Polar metabolites in radioresistant versus parental MDA-MB-231 human breast cancer cells

A radioresistant derivative of the triple-negative breast cancer line MDA-MB-231 was made by giving the cells 25 doses of 2 Gy gamma radiation over five weeks and keeping the survivors. Polar metabolites of these cells and of unirradiated parental cells were extracted and profiled by GC-MS after derivatization. Glutathione, the main cellular antioxidant, is built from glutamate, cysteine and glycine, and it helps cells withstand the oxidative damage caused by radiation.

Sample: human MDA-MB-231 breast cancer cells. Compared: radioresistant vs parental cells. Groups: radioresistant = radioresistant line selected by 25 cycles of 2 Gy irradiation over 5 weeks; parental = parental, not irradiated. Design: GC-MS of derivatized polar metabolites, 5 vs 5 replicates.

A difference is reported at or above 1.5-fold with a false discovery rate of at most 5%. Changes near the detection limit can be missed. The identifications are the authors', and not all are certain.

Of 34 compounds tested, 4 were higher and 12 lower in “radioresistant” than in “parental”.

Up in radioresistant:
molecule,fold change,consistent replicates
Cysteine,3.8x,5/5
Adenine,3.1x,5/5
Glycerol 3-phosphate,3.1x,5/5
Glutamine,2.3x,5/5

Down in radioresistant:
molecule,fold change,consistent replicates
myo-Inositol,5.1x,5/5
Creatinine,4x,5/5
Glyceric acid,2.8x,5/5
Uridine,2.7x,5/5
Inosine,2.5x,5/5
Lactic acid,2.2x,5/5
Pyroglutamic acid,2.1x,5/5
Malic acid,2.1x,5/5
beta-Alanine,1.7x,5/5
Hypoxanthine,1.7x,5/5
Aspartic acid,1.6x,5/5
Guanine,1.6x,5/5

Cysteine and glutamine, both feeding glutathione synthesis, are higher in the radioresistant cells, while lactic acid is lower, pointing to less glycolytic output. myo-Inositol shows the largest fall. Because the resistant cells are a population selected over weeks, some differences may reflect selection or drift rather than resistance itself.